== B2R880, ADP-ribosyl cyclase/cyclic ADP-ribose hydrolase 1, Homo sapiens ==

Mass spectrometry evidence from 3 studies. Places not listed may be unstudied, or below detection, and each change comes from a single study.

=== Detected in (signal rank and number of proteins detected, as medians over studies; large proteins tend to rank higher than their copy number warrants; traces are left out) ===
  craniopharyngioma  rank 1800 of 5300 (1 study)

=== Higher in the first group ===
  human gingival fibroblasts cultured in vitro | HSV-1 infection 36 h vs 0 h | quantified only in 36 h (n=3)
  human gingival fibroblasts cultured in vitro | HSV-1 infection 48 h vs 0 h | quantified only in 48 h (n=3)
  human gingival fibroblasts cultured in vitro | HSV-1 infection 72 h vs 0 h | quantified only in 72 h (n=3)
  surface proteins of human monocyte-derived macrophages differentiated in culture from CD14+ blood monocytes | interferon gamma (M1 polarisation) vs M-CSF-only control | 7.4× (n=2)

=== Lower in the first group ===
  surface proteins of human monocyte-derived macrophages differentiated in culture from CD14+ blood monocytes | interleukin-4 (M2a polarisation) vs M-CSF-only control | 2.1× (n=2)